## Patz1 – POZ (BTB) and AT hook-containing zinc finger 1, Mus musculus

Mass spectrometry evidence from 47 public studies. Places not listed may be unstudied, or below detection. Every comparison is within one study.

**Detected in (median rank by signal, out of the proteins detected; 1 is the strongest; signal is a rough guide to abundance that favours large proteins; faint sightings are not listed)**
T cells — #2200 of 6100 (1 study)
anterior presomitic mesoderm — #2400 of 7500 (1 study)
somites — #2500 of 7500 (1 study)
posterior presomitic mesoderm — #2500 of 7400 (1 study)
retinal progenitor cells — #2100 of 4700 (1 study)
bone marrow inflammatory monocytes — #2700 of 6700 (1 study)
Th2 cells — #3200 of 7200 (2 studies, 2100 to 4200)
thymus — #3400 of 8000 (1 study)
head — #2900 of 5800 (1 study)
neocortex — #2800 of 5100 (1 study)
embryonic stem cells — #3100 of 6100 (7 studies, 2700 to 4900)
blood progenitor cells — #3800 of 8300 (1 study)
embryonic cerebral cortex — #3100 of 5300 (1 study)
gastruloids — #3100 of 5500 (1 study)
E0771 cells — #3300 of 6000 (1 study)
C2C12 cells — #3700 of 7200 (1 study)
spermatogonia — #2900 of 4600 (1 study)
retina — #2900 of 4500 (3 studies, 2300 to 5000)
astrocytes — #3500 of 6100 (1 study)
embryo — #3400 of 5700 (1 study)
microglia — #4000 of 7400 (3 studies, 3700 to 4200)
IMG microglial cells — #4200 of 7700 (2 studies, 4100 to 4400)
ovary — #4400 of 7900 (1 study)
spinal cord macrophages — #4700 of 8400 (1 study)
γδT17 cells — #4100 of 6100 (1 study)
testis — #5200 of 9600 (2 studies, 4400 to 6100)
hematopoietic progenitor cells — #4600 of 6600 (1 study)
pluripotent stem cells — #4900 of 7000 (1 study)

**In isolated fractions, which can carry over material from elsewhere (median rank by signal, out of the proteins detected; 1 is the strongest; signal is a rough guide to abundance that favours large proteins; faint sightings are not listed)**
embryonic stem cells, chromatin — #910 of 6100 (2 studies, 760 to 1100)
embryonic stem cells, nuclear extract — #770 of 3800 (1 study)
C2C12 cells, nucleus — #950 of 5800 (1 study)
early differentiated embryonic stem cells, chromatin — #1100 of 4200 (1 study)
embryonic stem cells, nucleus — #1900 of 6700 (1 study)

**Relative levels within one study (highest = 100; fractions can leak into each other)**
microglia 100, BV-2 cells 6

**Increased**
anti-CD40 + IL-4 (40 h) vs naive [B cells purified from lymph nodes of adult C57BL/6 mice]: 1.9-fold (n=3)
anti-IgM + IL-4 (40 h) vs naive [B cells purified from lymph nodes of adult C57BL/6 mice]: 1.5-fold (n=3)
CYLD-deficient vs wild-type, day 4 of reprogramming [mouse embryonic fibroblasts and early iPSC colonies during reprogramming with Yamanaka factors]: 1.9-fold (n=3)
day 3 vs day 0 of reprogramming, CYLD-deficient [mouse embryonic fibroblasts and early iPSC colonies during reprogramming with Yamanaka factors]: 1.6-fold (n=3)
120 h vs 0 h [mouse embryonic stem cell-derived gastruloids]: 1.6-fold (n=3)

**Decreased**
anti-CD40 (40 h) vs naive [B cells purified from lymph nodes of adult C57BL/6 mice]: 1.9-fold (n=3)
Compound 27 Elovl1 inhibitor (7 days) vs vehicle [membrane fraction of bone marrow cells from INR leukemic mice co-cultured with bone marrow endothelial cells]: quantified only in 7 d vehicle (n=3)
4 weeks vs 1 week of age [brain of C57BL/6J mice]: 2.5-fold (n=9)
CD3/CD28 activation for 24 h vs non-stimulated, empty vector [primary CD4+ T cells from mice transduced with an empty vector]: 1.6-fold (n=4)
CD3/CD28 activation for 48 h vs non-stimulated, empty vector [primary CD4+ T cells from mice transduced with an empty vector]: 1.6-fold (n=4)
24 h of epiblast-like cell induction vs untreated [mouse embryonic stem cells (E14TG2a) differentiated towards epiblast-like cells]: 1.6-fold (n=4)
serum/LIF steady state vs 2iL ground state [mouse E14Tg2a embryonic stem cells]: 1.7-fold (n=3)
epiblast-like stem cells (72 h) vs 2iL ground state [mouse E14Tg2a embryonic stem cells]: 1.9-fold (n=3)
2iL to serum/LIF for 1 day vs 2iL [mouse E14Tg2a embryonic stem cells]: 1.7-fold (n=3)
2iL to serum/LIF for 3 days vs 2iL [mouse E14Tg2a embryonic stem cells]: 2-fold (n=3)
2iL to serum/LIF for 7 days vs 2iL [mouse E14Tg2a embryonic stem cells]: 1.7-fold (n=3)
LPS vs untreated, in ROSA control knockout cells [RAW264.7-Dox-Cas9 mouse macrophage cells with Cas9 induced by doxycycline]: 1.9-fold (n=3)

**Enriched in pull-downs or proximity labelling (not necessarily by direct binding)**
HA-IKZF1 wild-type pull-down vs control cells pull-down [anti-HA pull-downs from mouse B3 pre-B cells]: 81-fold (n=3)
BRD2 (anti-mAID) pull-down vs IgG control [anti-mAID pull-downs from nuclear extracts of mouse embryonic stem cells with endogenous BRD2-mAID-V5]: quantified only in BRD2 pull-down (n=3)

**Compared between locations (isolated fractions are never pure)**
RFP-positive vs reporter-negative cells [FACS-sorted cells from mouse embryonic stem cell-derived gastruloids]: 1.7-fold lower (n=3)